Plasmodium falciparum PF3D7_1364200, Nucleoporin NUP205, putative [A0A5K1K9A0]

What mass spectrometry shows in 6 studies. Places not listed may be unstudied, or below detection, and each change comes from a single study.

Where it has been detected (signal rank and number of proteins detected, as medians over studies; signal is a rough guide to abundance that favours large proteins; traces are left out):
- cultured cells (Plasmodium falciparum with Homo sapiens): rank 1200 of 2500 (1 study)
- gametocytes: rank 1700 of 3300 (2 studies, 1600 to 1700)
- cultured cells: rank 1800 of 3800 (2 studies, 1700 to 2000)
- asexual blood stage (Plasmodium falciparum with Homo sapiens): rank 2800 of 5900 (1 study)

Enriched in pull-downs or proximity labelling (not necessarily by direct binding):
- rapalog-induced miniTurbo recruitment to PfVAP vs no rapalog — streptavidin pull-downs from Plasmodium falciparum 3D7 blood-stage parasites expressing 2xFKBP-PfVAP and FRB-miniTurbo — 5.9-fold (n=3)